**Arabidopsis thaliana At1g33290 – P-loop containing nucleoside triphosphate hydrolases superfamily protein**

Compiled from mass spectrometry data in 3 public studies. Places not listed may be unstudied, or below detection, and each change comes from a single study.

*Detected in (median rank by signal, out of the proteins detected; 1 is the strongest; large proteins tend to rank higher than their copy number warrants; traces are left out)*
  seedling  no. 3000 of 5800 (1 study)
  whole plant  no. 7000 of 10000 (1 study)

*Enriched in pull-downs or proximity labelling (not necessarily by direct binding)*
  anti-GFP pull-downs from leaves of adult Arabidopsis thaliana plants inoculated with Pseudomonas syringae pv. tomato DC3000 hrcC- | YFP-RH3 pull-down vs untransformed control, Pst DC3000 hrcC- inoculated | 7.6-fold (n=3)
  anti-GFP pull-downs from leaves of adult Arabidopsis thaliana plants inoculated with Pseudomonas syringae pv. tomato DC3000 (HopZ1a) | YFP-RH3 pull-down vs untransformed control, Pst DC3000 (HopZ1a) inoculated | quantified only in RH3 HopZ1a (n=3)